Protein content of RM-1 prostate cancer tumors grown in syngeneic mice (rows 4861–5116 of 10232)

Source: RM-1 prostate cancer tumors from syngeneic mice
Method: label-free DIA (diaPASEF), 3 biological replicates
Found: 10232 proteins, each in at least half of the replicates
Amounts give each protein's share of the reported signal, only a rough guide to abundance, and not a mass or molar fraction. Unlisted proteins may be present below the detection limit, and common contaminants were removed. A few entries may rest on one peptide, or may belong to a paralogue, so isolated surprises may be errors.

Sytl5: 16 ppm; Vps37c: 16 ppm; Pdpn: 16 ppm; Surf1: 16 ppm; Avl9: 16 ppm; Ube2a: 16 ppm; Zxdc: 16 ppm; Derl3: 16 ppm; Pnpo: 16 ppm.
Ppfia2: 16 ppm; Mrm3: 16 ppm; Rps6kc1: 16 ppm; Kdm5a: 16 ppm; Epb41l3: 16 ppm; Chmp2b: 16 ppm; Kiaa0319l: 16 ppm; Guf1: 16 ppm; Manbal: 16 ppm.
Eloa: 16 ppm; Rbmx2: 16 ppm; Rabif: 16 ppm; Thsd7a: 16 ppm; Ccdc186: 16 ppm; Ppp2r2d: 16 ppm; Ddx11: 16 ppm; Atp6v1b1: 16 ppm; Endog: 16 ppm.
Esam: 16 ppm; Mrps18c: 16 ppm; Cdc26: 16 ppm; Mterf3: 16 ppm; Mmgt1: 16 ppm; Parp10: 16 ppm; Aif1l: 16 ppm; Msr1: 16 ppm; Dym: 16 ppm.
Rpap1: 16 ppm; H2-Q10: 16 ppm; Pycard: 16 ppm; Micos13: 16 ppm; Rsbn1: 16 ppm; Dnttip1: 16 ppm; Mark3: 16 ppm; Rbm33: 16 ppm; Minpp1: 16 ppm.
Mzt1: 15 ppm; Ankzf1: 15 ppm; C8b: 15 ppm; P2ry10: 15 ppm; Snx18: 15 ppm; Fbxw11: 15 ppm; Ncapg2: 15 ppm; Ints12: 15 ppm; Dolpp1: 15 ppm.
Hmbs: 15 ppm; Psmd10: 15 ppm; Rimoc1: 15 ppm; Cps1: 15 ppm; Ssh3: 15 ppm; Cnep1r1: 15 ppm; Spryd7: 15 ppm; Ccdc137: 15 ppm; Dram2: 15 ppm.
Cln5: 15 ppm; Zfp36l2: 15 ppm; P3h2: 15 ppm; Stard3: 15 ppm; Mief1: 15 ppm; St3gal6: 15 ppm; Cacna2d1: 15 ppm; Cnot7: 15 ppm; Zmat2: 15 ppm.
Akap13: 15 ppm; Ift25: 15 ppm; Trappc12: 15 ppm; Mepce: 15 ppm; Ttc9c: 15 ppm; Colec12: 15 ppm; Pank4: 15 ppm; Man2c1: 15 ppm; Atxn2: 15 ppm.
Ercc2: 15 ppm; Ift22: 15 ppm; Dennd2a: 15 ppm; Ifrd1: 15 ppm; Steap4: 15 ppm; Slc20a1: 15 ppm; Tprkb: 15 ppm; Llgl1: 15 ppm; Zwint: 15 ppm.
Mkln1: 15 ppm; Morf4l1: 15 ppm; Ciao2b: 15 ppm; Six4: 15 ppm; Q8C0X8 (Sperm motility kinase X): 15 ppm; Jun: 15 ppm; Srd5a3: 15 ppm; Glipr1: 15 ppm; Klhl22: 15 ppm.
Znf865: 15 ppm; Uxt: 15 ppm; Raf1: 15 ppm; Erf: 15 ppm; Rad1: 15 ppm; Gorasp1: 15 ppm; Cebpb: 15 ppm; Hemk2: 15 ppm; Atp6ap2: 15 ppm.
Asf1a: 15 ppm; RO60: 15 ppm; Prkaa2: 15 ppm; Prorsd1: 15 ppm; Cdv3: 15 ppm; Cox14: 15 ppm; Patl1: 15 ppm; Scaf1: 15 ppm; Cnst: 15 ppm.
Ppp1r14b: 15 ppm; Fbxo3: 15 ppm; Rrp36: 15 ppm; Cd200: 15 ppm; Taf6: 15 ppm; Cog1: 15 ppm; Brcc3dc: 15 ppm; Sgpp1: 15 ppm; Fgfr1op2: 15 ppm.
Uaca: 15 ppm; Rabl6: 15 ppm; Slc12a6: 15 ppm; Cd48: 15 ppm; Mitd1: 15 ppm; Pfn2: 15 ppm; Saa4: 15 ppm; Srebf1: 15 ppm; Ptgs2: 15 ppm.
Nagk: 15 ppm; Ston2: 15 ppm; Exoc8: 15 ppm; Cd81: 15 ppm; Rsrc1: 15 ppm; Mettl3: 15 ppm; Zmym4: 15 ppm; Tmem201: 15 ppm; Klkb1: 15 ppm.
Cdk16: 15 ppm; Atg101: 15 ppm; Atp7a: 15 ppm; Dpp8: 15 ppm; Atg4b: 15 ppm; Slc39a13: 15 ppm; Zdhhc17: 15 ppm; Dcaf5: 15 ppm; Plch1: 15 ppm.
B3gnt3: 15 ppm; Cit: 15 ppm; Smpdl3b: 15 ppm; Acp5: 15 ppm; Ano8: 15 ppm; Tjap1: 15 ppm; Habp2: 15 ppm; Ei24: 15 ppm; P3h4: 15 ppm.
Dlgap5: 15 ppm; Gnao1: 15 ppm; Trim65: 15 ppm; Nudt19: 15 ppm; Wasl: 15 ppm; Mphosph8: 15 ppm; Mbl1: 15 ppm; Ptcd2: 15 ppm; Pir: 15 ppm.
Cirop: 15 ppm; Acss2: 15 ppm; Sdr39u1: 15 ppm; Commd1: 15 ppm; Mapre2: 15 ppm; Pten: 15 ppm; Enpp5: 15 ppm; Ccz1: 15 ppm; Atg2a: 15 ppm.
Arhgef17: 15 ppm; Pdzd11: 15 ppm; Meak7: 15 ppm; Slc4a2: 15 ppm; Mettl14: 15 ppm; Cdk17: 15 ppm; Slc25a30: 15 ppm; Ndufaf5: 15 ppm; Cox16: 15 ppm.
Tcf21: 15 ppm; Mark2: 15 ppm; Cd209b: 15 ppm; Zeb1: 15 ppm; Sgf29: 15 ppm; Gmip: 15 ppm; Cpb2: 15 ppm; Plxna4: 15 ppm; Atg16l1: 15 ppm.
Selenom: 15 ppm; Tnnt1: 15 ppm; Leng8: 14 ppm; Calcoco1: 14 ppm; Ppp1r12c: 14 ppm; Fastkd5: 14 ppm; Orc4: 14 ppm; Acvr1: 14 ppm; Prkd3: 14 ppm.
Tacc3: 14 ppm; Tpst2: 14 ppm; Gemin2: 14 ppm; Ormdl3: 14 ppm; Opa3: 14 ppm; Elp6: 14 ppm; Ndufa1: 14 ppm; Slc35a1: 14 ppm; Nhlrc3: 14 ppm.
Galnt4: 14 ppm; Eipr1: 14 ppm; Adam15: 14 ppm; Ccm2: 14 ppm; Slit2: 14 ppm; P01806 (Ig heavy chain V region 441): 14 ppm; Crls1: 14 ppm; Ccdc167: 14 ppm; Gpat3: 14 ppm.
Foxred1: 14 ppm; Rp2: 14 ppm; P03976 (Ig kappa chain V-II region 17S29.1): 14 ppm; Itga2: 14 ppm; Arrb1: 14 ppm; Smg6: 14 ppm; Timm10b: 14 ppm; Nudt14: 14 ppm; Med24: 14 ppm.
Saal1: 14 ppm; Ube2l6: 14 ppm; Med30: 14 ppm; Chmp7: 14 ppm; Pld2: 14 ppm; Atf7: 14 ppm; Rnaseh2b: 14 ppm; Carnmt1: 14 ppm; Atm: 14 ppm.
Cdca8: 14 ppm; Itm2c: 14 ppm; Becn1: 14 ppm; Cnot8: 14 ppm; Lancl2: 14 ppm; Casp1: 14 ppm; Lamb2: 14 ppm; Rmc1: 14 ppm; Ggps1: 14 ppm.
Ndrg2: 14 ppm; Rgs12: 14 ppm; Gpld1: 14 ppm; Galnt12: 14 ppm.